Primary mouse hepatocytes after 24 hours of 2D culture compared with whole liver (rows 1–316 of 2845)

Hepatocytes from adult male C57BL/6NTac mice were isolated by collagenase perfusion and cultured on collagen for 24 hours. Their proteome was compared with that of whole liver from the same kind of mice, using label-free data-independent mass spectrometry. The comparison combines two effects: adaptation and dedifferentiation of hepatocytes in culture, and the loss of other liver components (non-parenchymal cells, extracellular matrix and blood) during isolation.

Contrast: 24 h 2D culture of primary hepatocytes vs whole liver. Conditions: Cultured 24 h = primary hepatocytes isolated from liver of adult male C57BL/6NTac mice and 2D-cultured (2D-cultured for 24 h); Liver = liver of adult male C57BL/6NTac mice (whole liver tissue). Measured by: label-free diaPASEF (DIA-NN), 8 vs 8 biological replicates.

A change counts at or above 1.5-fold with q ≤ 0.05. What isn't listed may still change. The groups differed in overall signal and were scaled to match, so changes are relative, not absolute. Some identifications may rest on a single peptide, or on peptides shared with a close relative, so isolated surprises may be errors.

Of 4622 proteins tested, 1236 were higher and 1609 lower in “Cultured 24 h” than in “Liver”.

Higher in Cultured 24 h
Serum amyloid A-2 protein (Saa2) — 290-fold, 8/8 agree
Metallothionein-1 (Mt1) — 41-fold, 8/8 agree
Metallothionein-2 (Mt2) — 34-fold, 8/8 agree
Serum amyloid A-1 protein (Saa1) — 30-fold, 8/8 agree
Mitochondrial pyruvate carrier 2 (Mpc2) — 22-fold, 8/8 agree
Protein mono-ADP-ribosyltransferase PARP9 (Parp9) — 21-fold, 8/8 agree
Tripartite motif-containing protein 44 (Trim44) — 20-fold, 8/8 agree
Heme oxygenase 1 (Hmox1) — 17-fold, 8/8 agree
Rabankyrin-5 (Ankfy1) — 17-fold, 8/8 agree
Peroxisomal ATPase PEX6 (Pex6) — 16-fold, 8/8 agree
1,5-anhydro-D-fructose reductase (Akr1e2) — 16-fold, 8/8 agree
N-acetyltransferase 8F1 (Nat8f1) — 15-fold, 8/8 agree
RNA-binding protein 15 (Rbm15) — 13-fold, 8/8 agree
Glutathione S-transferase Mu 6 (Gstm6) — 12-fold, 8/8 agree
Tubulin beta-6 chain (Tubb6) — 11-fold, 8/8 agree
Enoyl-CoA hydratase domain-containing protein 3, mitochondrial (Echdc3) — 11-fold, 8/8 agree
Twinfilin-1 (Twf1) — 11-fold, 8/8 agree
Epiplakin (Eppk1) — 10-fold, 8/8 agree
Striatin (Strn) — 9.9-fold, 8/8 agree
Transcription factor MafF (Maff) — 9.9-fold, 8/8 agree
Mitochondrial 2-oxodicarboxylate carrier (Slc25a21) — 9.5-fold, 8/8 agree
116 kDa U5 small nuclear ribonucleoprotein component (Eftud2) — 9.5-fold, 8/8 agree
Large ribosomal subunit protein eL8 (Rpl7a) — 9.3-fold, 8/8 agree
Moesin (Msn) — 9.3-fold, 8/8 agree
DnaJ homolog subfamily C member 11 (Dnajc11) — 9.2-fold, 8/8 agree
Actin-related protein 2/3 complex subunit 4 (Arpc4) — 9.1-fold, 8/8 agree
Peroxisomal membrane protein PEX16 (Pex16) — 8.8-fold, 8/8 agree
Deoxyribose-phosphate aldolase (Dera) — 8.6-fold, 8/8 agree
Dehydrogenase/reductase SDR family member 7B (Dhrs7b) — 8.6-fold, 8/8 agree
Ubiquitin-like protein ISG15 (Isg15) — 8.3-fold, 8/8 agree
Long-chain fatty acid transport protein 2 (Slc27a2) — 8-fold, 8/8 agree
Solute carrier organic anion transporter family member 1A6 (Slco1a6/Slco1a4) — 7.9-fold, 8/8 agree
Isoleucine--tRNA ligase, cytoplasmic (Iars1) — 7.7-fold, 8/8 agree
Cytochrome c oxidase subunit 2 (Mtco2) — 7.7-fold, 8/8 agree
NADH dehydrogenase [ubiquinone] 1 beta subcomplex subunit 9 (Ndufb9) — 7.7-fold, 8/8 agree
7SK snRNA methylphosphate capping enzyme (Mepce) — 7.6-fold, 8/8 agree
Small ribosomal subunit protein bS1m (Mrps28) — 7.6-fold, 8/8 agree
Protein arginine methyltransferase NDUFAF7, mitochondrial (Ndufaf7) — 7.3-fold, 8/8 agree
A-kinase anchor protein 9 (Akap9) — 7.2-fold, 8/8 agree
Negative elongation factor B (Nelfb) — 6.9-fold, 8/8 agree
NADH-cytochrome b5 reductase 3 (Cyb5r3) — 6.8-fold, 8/8 agree
Scaffold protein ILK (Ilk) — 6.8-fold, 8/8 agree
ATP-dependent RNA helicase DDX42 (Ddx42) — 6.8-fold, 8/8 agree
Sarcoplasmic/endoplasmic reticulum calcium ATPase 2 (Atp2a2) — 6.7-fold, 8/8 agree
L-gulonolactone oxidase (Gulo) — 6.7-fold, 8/8 agree
RuvB-like 2 (Ruvbl2) — 6.7-fold, 8/8 agree
Propionyl-CoA carboxylase beta chain, mitochondrial (Pccb) — 6.4-fold, 8/8 agree
Cyclin-Y (Ccny) — 6.3-fold, 8/8 agree
3-hydroxyacyl-CoA dehydrogenase type-2 (Hsd17b10) — 6.2-fold, 8/8 agree
Signal recognition particle receptor subunit beta (Srprb) — 6.1-fold, 8/8 agree
Dihydrolipoyllysine-residue succinyltransferase component of 2-oxoglutarate dehydrogenase complex, mitochondrial (Dlst) — 6.1-fold, 8/8 agree
Small ribosomal subunit protein eS8 (Rps8) — 6.1-fold, 8/8 agree
Sulfiredoxin-1 (Srxn1) — 6-fold, 8/8 agree
Metal cation symporter ZIP14 (Slc39a14) — 5.9-fold, 8/8 agree
Zinc finger and BTB domain-containing protein 7B (Zbtb7b) — 5.9-fold, 7/7 agree
Small ribosomal subunit protein uS17 (Rps11) — 5.9-fold, 8/8 agree
Electrogenic aspartate/glutamate antiporter SLC25A13, mitochondrial (Slc25a13) — 5.8-fold, 8/8 agree
Armadillo repeat-containing protein 1 (Armc1) — 5.8-fold, 8/8 agree
CCA tRNA nucleotidyltransferase 1, mitochondrial (Trnt1) — 5.8-fold, 8/8 agree
Constitutive coactivator of PPAR-gamma-like protein 1 (FAM120A) — 5.7-fold, 8/8 agree
MICOS complex subunit Mic60 (Immt) — 5.7-fold, 8/8 agree
Ubiquitin conjugation factor E4 B (Ube4b) — 5.7-fold, 8/8 agree
Mitochondrial import inner membrane translocase subunit Tim29 (Timm29) — 5.7-fold, 8/8 agree
Serine/threonine-protein phosphatase 2A catalytic subunit alpha isoform (Ppp2ca) — 5.6-fold, 8/8 agree
ER membrane protein complex subunit 8 (Emc8) — 5.6-fold, 8/8 agree
3-oxoacyl-[acyl-carrier-protein] reductase (Cbr4) — 5.6-fold, 8/8 agree
Dihydrolipoyllysine-residue acetyltransferase component of pyruvate dehydrogenase complex, mitochondrial (Dlat) — 5.6-fold, 8/8 agree
Unconventional myosin-Ib (Myo1b) — 5.6-fold, 8/8 agree
Non-selective voltage-gated ion channel VDAC2 (Vdac2) — 5.5-fold, 8/8 agree
Solute carrier family 22 member 7 (Slc22a7) — 5.5-fold, 8/8 agree
Tubulin beta-5 chain (Tubb5) — 5.5-fold, 8/8 agree
NAD kinase 2, mitochondrial (Nadk2) — 5.5-fold, 8/8 agree
Heat shock-related 70 kDa protein 2 (Hspa2/Hspa8) — 5.4-fold, 8/8 agree
Immunity-related GTPase family M protein 1 (Irgm1) — 5.4-fold, 8/8 agree
X-ray repair cross-complementing protein 5 (Xrcc5) — 5.4-fold, 8/8 agree
Guanine nucleotide-binding protein G(I)/G(S)/G(T) subunit beta-2 (Gnb2) — 5.4-fold, 8/8 agree
RING finger protein 214 (Rnf214) — 5.3-fold, 8/8 agree
ERO1-like protein alpha (Ero1a) — 5.3-fold, 8/8 agree
Haloacid dehalogenase-like hydrolase domain-containing 5 (Hdhd5) — 5.3-fold, 8/8 agree

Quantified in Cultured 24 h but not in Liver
E3 ubiquitin-protein ligase Jade-2 (Jade2) — 8/8 replicates
Plastin-1 (Pls1) — 8/8 replicates
UDP-glucuronosyltransferase 1-2 (Ugt1a2/Ugt1a9/Ugt1a1/…) — 8/8 replicates
BRD4-interacting chromatin-remodeling complex-associated protein (Bicra) — 8/8 replicates
Phosphoglucomutase-like protein 5 (Pgm5) — 7/8 replicates
Interleukin-17 receptor D (Il17rd) — 8/8 replicates
E3 ubiquitin-protein ligase RFWD3 (Rfwd3) — 8/8 replicates
Serum amyloid A-3 protein (Saa3) — 8/8 replicates
Non-POU domain-containing octamer-binding protein (Nono) — 8/8 replicates
Histone H3.3C (H3-5/H3c1/H3c2/…) — 7/8 replicates
Phosphomannomutase 1 (Pmm1/Pmm2) — 8/8 replicates
E3 ubiquitin-protein ligase listerin (Ltn1) — 8/8 replicates
Neutrophil gelatinase-associated lipocalin (Lcn2) — 8/8 replicates
Solute carrier family 2, facilitated glucose transporter member 1 (Slc2a1) — 8/8 replicates
Peroxisomal membrane protein 11A (Pex11a) — 8/8 replicates
ATP-dependent RNA helicase DDX39A (Ddx39a/Ddx39b) — 8/8 replicates
Retinol dehydrogenase 16 (Rdh16) — 8/8 replicates
Surfeit locus protein 4 (Surf4) — 7/8 replicates
tRNA dimethylallyltransferase (Trit1) — 8/8 replicates
Splicing factor Cactin (Cactin) — 8/8 replicates
Double-stranded RNA-specific adenosine deaminase (Adar) — 8/8 replicates
Large ribosomal subunit protein eL33 (Rpl35a) — 8/8 replicates
Sterol O-acyltransferase 2 (Soat2) — 8/8 replicates
Insulin-like growth factor-binding protein 1 (Igfbp1) — 8/8 replicates
Plexin-B3 (Plxnb3) — 7/8 replicates
ATP synthase F(1) complex subunit epsilon, mitochondrial (Atp5f1e) — 8/8 replicates
Myosin-14 (Myh14) — 8/8 replicates
Tsukushi (Tsku) — 8/8 replicates
Neurofilament heavy polypeptide (Nefh/Vim/Des) — 8/8 replicates
Ras-related protein Rab-6A (Rab6a) — 8/8 replicates
Large ribosomal subunit protein uL4m (Mrpl4) — 8/8 replicates
Tax1-binding protein 1 homolog (Tax1bp1) — 8/8 replicates
Plasminogen activator inhibitor 1 (Serpine1) — 8/8 replicates
Long-chain fatty acid transport protein 4 (Slc27a4) — 8/8 replicates
Etoposide-induced protein 2.4 (Ei24) — 8/8 replicates
Growth hormone-inducible transmembrane protein (Ghitm) — 8/8 replicates
HIG1 domain family member 1A, mitochondrial (Higd1a) — 8/8 replicates
Structural maintenance of chromosomes protein 1A (Smc1a) — 8/8 replicates
Lysocardiolipin acyltransferase 1 (Lclat1) — 8/8 replicates
Rap guanine nucleotide exchange factor 2 (Rapgef2) — 8/8 replicates
Large ribosomal subunit protein uL24m (Mrpl24) — 8/8 replicates
GMP synthase [glutamine-hydrolyzing] (Gmps) — 8/8 replicates
Lymphocyte antigen 6D (Ly6d) — 8/8 replicates
Mortality factor 4-like protein 2 (Morf4l2) — 8/8 replicates
Protein arginine N-methyltransferase 5 (Prmt5) — 8/8 replicates
Ribosome maturation protein SBDS (Sbds) — 8/8 replicates
UDP-N-acetylglucosamine--peptide N-acetylglucosaminyltransferase 110 kDa subunit (Ogt) — 8/8 replicates
Peroxisomal succinyl-coenzyme A thioesterase (Acot4) — 7/8 replicates
Interleukin-1 receptor antagonist protein (Il1rn) — 8/8 replicates
Small ribosomal subunit protein uS3m (Mrps24) — 8/8 replicates
Platelet-activating factor acetylhydrolase IB subunit beta (Pafah1b1) — 8/8 replicates
Peptidyl-prolyl cis-trans isomerase FKBP5 (Fkbp5) — 8/8 replicates
Large ribosomal subunit protein eL34 (Rpl34) — 8/8 replicates
Small ribosomal subunit protein eS26 (Rps26) — 8/8 replicates
Ubiquitin-associated domain-containing protein 2 (Ubac2) — 8/8 replicates
Protein SCO2 homolog, mitochondrial (Sco2) — 8/8 replicates
Mitochondrial import inner membrane translocase subunit Tim21 (Timm21) — 8/8 replicates
CMP-N-acetylneuraminate-beta-galactosamide-alpha-2,3-sialyltransferase 1 (St3gal1) — 8/8 replicates
Sideroflexin-5 (Sfxn5) — 8/8 replicates
Guanine nucleotide-binding protein subunit alpha-11 (Gna11/Gnaq) — 8/8 replicates
S-adenosylmethionine-dependent nucleotide dehydratase RSAD2 (Rsad2) — 8/8 replicates
Transmembrane protein 160 (Tmem160) — 8/8 replicates
Probable ATP-dependent RNA helicase DDX47 (Ddx47) — 7/8 replicates
Synaptophysin-like protein 1 (Sypl1) — 7/8 replicates
E3 ubiquitin-protein ligase TRIM32 (Trim32) — 8/8 replicates
Solute carrier family 22 member 18 (Slc67a1) — 8/8 replicates
Triple functional domain protein (Trio) — 8/8 replicates
Reticulophagy regulator 1 (Retreg1) — 8/8 replicates
Tissue factor (F3) — 8/8 replicates
Claudin domain-containing protein 1 (Cldnd1) — 8/8 replicates
TraB domain-containing protein (Trabd) — 8/8 replicates
Coatomer subunit gamma-2 (Copg2) — 8/8 replicates
Ras-related protein Rab-12 (Rab12/Rab8a/Rab4a/…) — 8/8 replicates
Mitochondrial import inner membrane translocase subunit Tim23 (Timm23) — 8/8 replicates
Transcription elongation factor SPT4-A (Supt4h1a/Supt4h1b) — 8/8 replicates
Cytochrome P450 4A10 (Cyp4a10) — 7/8 replicates
Eukaryotic translation initiation factor 4E-binding protein 3 (Eif4ebp3) — 7/8 replicates
Mitochondrial disaggregase (Clpb) — 8/8 replicates
G-patch domain and KOW motifs-containing protein (Gpkow) — 8/8 replicates

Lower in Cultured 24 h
BLOC-1-related complex subunit 6 (Borcs6) — 100-fold, 8/8 agree
Prolargin (Prelp) — 38-fold, 8/8 agree
Immunoglobulin kappa constant (Igkc) — 33-fold, 8/8 agree
Transcription factor E3 (Tfe3) — 31-fold, 8/8 agree
Protein S100-A9 (S100a9) — 29-fold, 7/7 agree
Lumican (Lum) — 25-fold, 8/8 agree
Dual specificity mitogen-activated protein kinase kinase 2 (Map2k2) — 21-fold, 8/8 agree
Immunoglobulin J chain (Jchain) — 21-fold, 8/8 agree
Myristoylated alanine-rich C-kinase substrate (Marcks) — 21-fold, 8/8 agree
Cathepsin S (Ctss) — 19-fold, 6/6 agree
Myosin regulatory light polypeptide 9 (Myl9) — 18-fold, 8/8 agree
Vimentin (Vim) — 16-fold, 8/8 agree
MARCKS-related protein (Marcksl1) — 16-fold, 8/8 agree
Collagen alpha-1(I) chain (Col1a1) — 15-fold, 8/8 agree
Autophagy-related protein 2 homolog A (Atg2a) — 15-fold, 8/8 agree
Glutathione hydrolase 5 proenzyme (Ggt5) — 15-fold, 5/5 agree
SH3 domain-binding glutamic acid-rich-like protein 3 (Sh3bgrl3) — 15-fold, 8/8 agree
Collagen alpha-2(I) chain (Col1a2) — 15-fold, 8/8 agree
PH and SEC7 domain-containing protein 3 (Psd3) — 14-fold, 8/8 agree
Coilin (Coil) — 14-fold, 8/8 agree
Adhesion G protein-coupled receptor G3 (Adgrg3) — 14-fold, 2/2 agree
Zinc finger and BTB domain-containing protein 7A (Zbtb7a) — 13-fold, 8/8 agree
UPF0598 protein C8orf82 homolog (Q8VE95) — 13-fold, 8/8 agree
Methionine-R-sulfoxide reductase B1 (Msrb1) — 12-fold, 8/8 agree
Brain acid soluble protein 1 (Basp1) — 12-fold, 8/8 agree
Adhesion G protein-coupled receptor F5 (Adgrf5) — 12-fold, 7/7 agree
Protein OS-9 (Os9) — 12-fold, 8/8 agree
Hemoglobin subunit alpha (Hba) — 11-fold, 8/8 agree
Perilipin-5 (Plin5) — 11-fold, 7/7 agree
Low affinity immunoglobulin gamma Fc region receptor II (Fcgr2) — 11-fold, 8/8 agree
Transcription factor Sp1 (Sp1) — 11-fold, 8/8 agree
Tubulin beta-3 chain (Tubb3) — 9.7-fold, 7/7 agree
Collectin-11 (Colec11) — 9.5-fold, 8/8 agree
Leukemia inhibitory factor receptor (Lifr) — 9.4-fold, 8/8 agree
Extracellular matrix protein 1 (Ecm1) — 9.2-fold, 8/8 agree
MAPK regulated corepressor interacting protein 2 (Mcrip2) — 8.9-fold, 8/8 agree
Stabilin-2 (Stab2) — 8.8-fold, 7/7 agree
Disabled homolog 2 (Dab2) — 8.8-fold, 8/8 agree
Alpha- and gamma-adaptin-binding protein p34 (Aagab) — 8.7-fold, 6/6 agree
Neurabin-2 (Ppp1r9b) — 8.6-fold, 8/8 agree
KH domain-containing, RNA-binding, signal transduction-associated protein 3 (Khdrbs3) — 8.4-fold, 4/4 agree
Drebrin (Dbn1) — 8.3-fold, 8/8 agree
Proline-rich AKT1 substrate 1 (Akt1s1) — 8.3-fold, 8/8 agree
Guanine nucleotide-binding protein G(I)/G(S)/G(O) subunit gamma-T2 (Gngt2) — 8.3-fold, 6/6 agree
Gamma-glutamyl hydrolase (Ggh) — 8.1-fold, 8/8 agree
TSC22 domain family protein 1 (Tsc22d1) — 8-fold, 8/8 agree
C-type lectin domain family 4 member G (Clec4g) — 8-fold, 8/8 agree
Alpha-2-HS-glycoprotein (Ahsg) — 7.9-fold, 8/8 agree
Mth938 domain-containing protein (Aamdc) — 7.9-fold, 8/8 agree
Homeodomain-only protein (Hopx) — 7.8-fold, 8/8 agree
Podocalyxin (Podxl) — 7.7-fold, 7/7 agree
Adhesion G protein-coupled receptor E5 (Adgre5) — 7.5-fold, 8/8 agree
DnaJ homolog subfamily C member 12 (Dnajc12) — 7.5-fold, 8/8 agree
Arf-GAP with SH3 domain, ANK repeat and PH domain-containing protein 1 (Asap1) — 7.4-fold, 8/8 agree
High mobility group nucleosome-binding domain-containing protein 5 (Hmgn5) — 7.3-fold, 8/8 agree
Sushi domain-containing protein 2 (Susd2) — 7.2-fold, 7/7 agree
Insulin receptor substrate 1 (Irs1) — 7.1-fold, 8/8 agree
Caveolae-associated protein 2 (Cavin2) — 7-fold, 8/8 agree
Cytoskeleton-associated protein 4 (Ckap4) — 7-fold, 8/8 agree
Ig alpha chain C region (P01878) — 7-fold, 8/8 agree
Desmin (Des) — 7-fold, 8/8 agree
Dynactin subunit 2 (Dctn2) — 7-fold, 8/8 agree
Phosphoprotein associated with glycosphingolipid-enriched microdomains 1 (Pag1) — 6.9-fold, 8/8 agree
Forkhead box protein O1 (Foxo1) — 6.9-fold, 8/8 agree
Golgi reassembly-stacking protein 1 (Gorasp1) — 6.8-fold, 8/8 agree
Guanidinoacetate N-methyltransferase (Gamt) — 6.7-fold, 8/8 agree
E3 ubiquitin-protein ligase RNF115 (Rnf115) — 6.7-fold, 8/8 agree
Insulin-like growth factor-binding protein 4 (Igfbp4) — 6.6-fold, 8/8 agree
Protein HEXIM1 (Hexim1) — 6.5-fold, 8/8 agree
UPF0561 protein C2orf68 homolog (Q149G0) — 6.5-fold, 2/2 agree
Creatine kinase M-type (Ckm) — 6.4-fold, 4/4 agree
Apolipoprotein A-II (Apoa2) — 6.4-fold, 8/8 agree
PIH1 domain-containing protein 1 (Pih1d1) — 6.4-fold, 8/8 agree
Cadherin-1 (Cdh1) — 6.3-fold, 8/8 agree
Protein phosphatase 1 regulatory subunit 14B (Ppp1r14b) — 6.3-fold, 8/8 agree
Ankyrin repeat and SAM domain-containing protein 4B (Anks4b) — 6.3-fold, 8/8 agree
Corticosteroid-binding globulin (Serpina6) — 6.2-fold, 8/8 agree
Mitochondrial intermembrane space import and assembly protein 40 (Chchd4) — 6.2-fold, 8/8 agree
Toll-like receptor 3 (Tlr3) — 6.2-fold, 8/8 agree

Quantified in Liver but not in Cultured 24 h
Ubiquitin carboxyl-terminal hydrolase isozyme L4 (Uchl4/Uchl3) — 8/8 replicates
Neutrophilic granule protein (Ngp) — 8/8 replicates
Protein S100-A6 (S100a6) — 8/8 replicates
Scavenger receptor cysteine-rich type 1 protein M130 (Cd163) — 8/8 replicates
Tetranectin (Clec3b) — 8/8 replicates
Insulin-like growth factor-binding protein 7 (Igfbp7) — 8/8 replicates
MAPK-interacting and spindle-stabilizing protein-like (Mapk1ip1l) — 8/8 replicates
CD44 antigen (Cd44) — 8/8 replicates
Ski oncogene (Ski) — 7/8 replicates
Bridging integrator 2 (Bin2/Bin1) — 8/8 replicates
Caveolae-associated protein 1 (Cavin1) — 8/8 replicates
EMILIN-1 (Emilin1) — 8/8 replicates
Endoglin (Eng) — 8/8 replicates
Ezrin (Ezr/Msn/Rdx) — 8/8 replicates
Lymphatic vessel endothelial hyaluronic acid receptor 1 (Lyve1) — 8/8 replicates
Spectrin alpha chain, erythrocytic 1 (Spta1/Sptan1) — 8/8 replicates
Protein phosphatase 1 regulatory subunit 12B (Ppp1r12b/Ppp1r12a) — 8/8 replicates
Apolipoprotein C-II (Apoc2) — 8/8 replicates
Hematopoietic lineage cell-specific protein (Hcls1) — 8/8 replicates
CD99 antigen (Cd99) — 8/8 replicates
FH1/FH2 domain-containing protein 1 (Fhod1) — 8/8 replicates
Parvalbumin alpha (Pvalb) — 7/8 replicates
Collagen alpha-2(IV) chain (Col4a2) — 8/8 replicates
Trem-like transcript 1 protein (Treml1) — 8/8 replicates
Cathelicidin antimicrobial peptide (Camp) — 8/8 replicates
Growth hormone receptor (Ghr) — 8/8 replicates
Extracellular superoxide dismutase [Cu-Zn] (Sod3) — 8/8 replicates
Cadherin-13 (Cdh13) — 8/8 replicates
SPARC (Sparc) — 8/8 replicates
Xylosyl- and glucuronyltransferase LARGE1 (Large1) — 7/8 replicates
Vimentin-type intermediate filament-associated coiled-coil protein (Vmac) — 8/8 replicates
Tyrosine-protein phosphatase non-receptor type substrate 1 (Sirpa) — 8/8 replicates
CCAAT/enhancer-binding protein alpha (Cebpa) — 8/8 replicates
Guanine nucleotide-binding protein G(I)/G(S)/G(O) subunit gamma-11 (Gng11) — 8/8 replicates
Mid1-interacting protein 1 (Mid1ip1) — 8/8 replicates
Chitinase-like protein 3 (Chil3) — 8/8 replicates
Cysteine-rich protein 1 (Crip1) — 8/8 replicates
C-type lectin domain family 4 member F (Clec4f) — 8/8 replicates
Thy-1 membrane glycoprotein (Thy1) — 8/8 replicates
Reticulocalbin-3 (Rcn3) — 8/8 replicates
Guanine nucleotide-binding protein G(I)/G(S)/G(O) subunit gamma-10 (Gng10) — 8/8 replicates
C4b-binding protein (C4bpa) — 8/8 replicates
Transcription initiation factor TFIID subunit 13 (Taf13) — 8/8 replicates
Guanylyl cyclase C (Gucy2c) — 8/8 replicates
Basal cell adhesion molecule (Bcam) — 8/8 replicates
Keratin, type II cytoskeletal 7 (Krt7) — 8/8 replicates
CD99 antigen-like protein 2 (Cd99l2) — 8/8 replicates
Allograft inflammatory factor 1 (Aif1) — 8/8 replicates
Rho GDP-dissociation inhibitor 2 (Arhgdib) — 8/8 replicates
Microtubule-associated protein tau (Mapt) — 8/8 replicates
Phosphatidylinositol phosphatase PTPRQ (Ptprq) — 8/8 replicates
Hepatoma-derived growth factor-related protein 3 (Hdgfl3) — 8/8 replicates
Protein LBH (Lbh) — 8/8 replicates
Nidogen-2 (Nid2) — 8/8 replicates
Carboxypeptidase N subunit 2 (Cpn2) — 8/8 replicates
Nectin-3 (Nectin3) — 8/8 replicates
Collagen alpha-1(XIV) chain (Col14a1) — 8/8 replicates
Musculoskeletal embryonic nuclear protein 1 (Mustn1) — 8/8 replicates
Tissue factor pathway inhibitor (Tfpi) — 8/8 replicates
CD5 antigen-like (Cd5l) — 8/8 replicates
Gap junction beta-1 protein (Gjb1) — 8/8 replicates
SPARC-related modular calcium-binding protein 1 (Smoc1) — 8/8 replicates
Angiopoietin-related protein 3 (Angptl3) — 8/8 replicates
Proteolipid protein 2 (Plp2) — 7/8 replicates
Uncharacterized aarF domain-containing protein kinase 2 (Adck2) — 8/8 replicates
Lymphocyte-specific protein 1 (Lsp1) — 8/8 replicates
Hematopoietic progenitor cell antigen CD34 (Cd34) — 8/8 replicates
Tumor necrosis factor receptor superfamily member 16 (Ngfr) — 8/8 replicates
Cell surface glycoprotein MUC18 (Mcam) — 8/8 replicates
Serine/threonine-protein kinase LMTK2 (Lmtk2) — 8/8 replicates
Sialoadhesin (Siglec1) — 8/8 replicates
Choline transporter-like protein 2 (Slc44a2) — 8/8 replicates
Caskin-1 (Caskin1) — 8/8 replicates
Oncoprotein-induced transcript 3 protein (Oit3) — 8/8 replicates
Protein FAM32A (Fam32a) — 8/8 replicates
CMRF35-like molecule 9 (Cd300lg) — 8/8 replicates
Protein S100-A8 (S100a8) — 8/8 replicates
Transgelin (Tagln) — 8/8 replicates
Serine/threonine-protein phosphatase 2A catalytic subunit beta isoform (Ppp2cb/Ppp2ca) — 8/8 replicates

Higher in cultured cells are acute-phase serum amyloid A proteins, the stress-induced metallothioneins MT1 and MT2 and heme oxygenase 1, which fits a stress and inflammatory response to isolation and culture. Many of the losses come from cells and material that are removed during isolation rather than from changes inside hepatocytes: collagens, lumican and prolargin from matrix, CD163 from Kupffer cells, IGFBP7 from stellate cells, immunoglobulin chains, S100A9 and NGP from immune cells, and hemoglobin from blood. Because liver tissue and cultured cells differ so much in composition, large fold changes for individual proteins should be read with care.